# TUBB1 (Tubulin beta chain), Bos taurus

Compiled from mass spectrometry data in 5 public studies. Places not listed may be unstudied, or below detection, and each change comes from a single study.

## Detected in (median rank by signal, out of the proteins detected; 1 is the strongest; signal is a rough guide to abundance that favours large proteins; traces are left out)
• sperm | no. 980 of 2500 (1 study)
• Brie cheese (microbial community with Bos taurus) | no. 860 of 1400 (1 study)
• cumulus cells | no. 1500 of 2100 (1 study)
• myoblasts | no. 2900 of 4800 (1 study)

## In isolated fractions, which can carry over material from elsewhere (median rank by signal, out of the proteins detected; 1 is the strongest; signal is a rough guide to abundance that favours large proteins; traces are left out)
• blood serum, filter-retained particles | no. 67 of 1100 (1 study)